NudC domain containing 2 (NUDCD2) in Bos taurus [Q32KU8]

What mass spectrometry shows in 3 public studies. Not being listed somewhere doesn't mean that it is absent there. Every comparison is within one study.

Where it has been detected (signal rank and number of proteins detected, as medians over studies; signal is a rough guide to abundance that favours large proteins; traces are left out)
granulosa cells | rank 1700 of 4100 (1 study)
kidney | rank 3300 of 5200 (1 study)

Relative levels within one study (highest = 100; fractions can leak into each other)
oviduct decellularized extracellular matrix 100, endometrium decellularized extracellular matrix 50, ovarian medulla decellularized extracellular matrix 27, ovarian cortex decellularized extracellular matrix 26

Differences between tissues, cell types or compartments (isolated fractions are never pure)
endometrium vs oviduct [Bos taurus decellularized extracellular matrix]: 1.8-fold lower (n=10)